P5CS (Delta-1-pyrroline-5-carboxylate synthase) in Drosophila melanogaster

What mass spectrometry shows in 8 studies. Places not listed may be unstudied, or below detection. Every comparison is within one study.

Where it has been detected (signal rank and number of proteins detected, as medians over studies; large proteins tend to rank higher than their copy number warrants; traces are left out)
- flight muscle	#140 of 2200 (1 study)
- whole body	#280 of 4300 (2 studies, 160 to 400)
- midgut	#290 of 2400 (1 study)
- larva	#510 of 5100 (2 studies, 440 to 580)
- prepupa	#730 of 6900 (1 study)
- testis	#1700 of 5700 (1 study)

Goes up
- POLγ exonuclease-deficient mtDNA mutator vs tamas wild-type control, in fat body of third instar Drosophila melanogaster larvae: 3x (n=4)
- P. entomophila infection (16 h) vs uninfected, in dissected guts of adult male Drosophila melanogaster: 1.6x (n=5)
- P. entomophila infection (16 h) vs uninfected, in dissected guts of adult female Drosophila melanogaster: 1.6x (n=5)
- POLγ exonuclease-deficient mtDNA mutator vs tamas wild-type control, in whole third instar Drosophila melanogaster larvae: 2.3x (n=4)

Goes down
- heterozygous dilp1 mutation vs mtDNA mutator alone, in whole third instar Drosophila melanogaster larvae: 1.9x (n=4)
- heterozygous tim14 mutation vs mtDNA mutator alone, in whole third instar Drosophila melanogaster larvae: 1.6x (n=4)